Homo sapiens GLYATL3, Glycine N-acyltransferase-like protein 3

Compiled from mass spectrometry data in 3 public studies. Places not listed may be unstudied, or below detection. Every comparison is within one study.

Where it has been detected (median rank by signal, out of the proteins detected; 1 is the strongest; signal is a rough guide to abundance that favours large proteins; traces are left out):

prostate cancer organoids [no. 1500 of 7100 (1 study)]
NCI-H660 cells [no. 4000 of 9500 (1 study)]

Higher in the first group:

human MCF7 breast cancer cells | tamoxifen-resistant (TAMR) cells with 4-hydroxytamoxifen vs parental cells in normal medium | quantified only in TAMR (n=3)